Amuc_0705 (D-3-phosphoglycerate dehydrogenase), Akkermansia muciniphila [B2UQ07]

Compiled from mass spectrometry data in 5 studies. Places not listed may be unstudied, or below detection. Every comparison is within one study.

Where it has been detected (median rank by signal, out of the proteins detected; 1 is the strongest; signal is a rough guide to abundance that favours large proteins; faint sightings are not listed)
• cultured cells; no. 160 of 710 (3 studies, 120 to 180)
• feces (Mus musculus with Bacteroides caecimuris with Akkermansia muciniphila); no. 2100 of 3900 (1 study)

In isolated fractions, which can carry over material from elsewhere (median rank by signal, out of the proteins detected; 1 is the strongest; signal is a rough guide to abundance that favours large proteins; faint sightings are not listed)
• cultured cells, EV-free supernatant; no. 22 of 1000 (1 study)
• cultured cells, extracellular vesicles; no. 35 of 1200 (1 study)

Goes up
• feces of gnotobiotic mice colonized with Bacteroides caecimuris; added Akkermansia muciniphila vs Bacteroides caecimuris alone, in control mice: quantified only in wild type, +Akkermansia (n=6)

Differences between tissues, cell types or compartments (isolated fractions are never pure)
• secreted fractions of Akkermansia muciniphila culture medium; extracellular vesicles vs EV-free supernatant: 2.1x lower (n=3)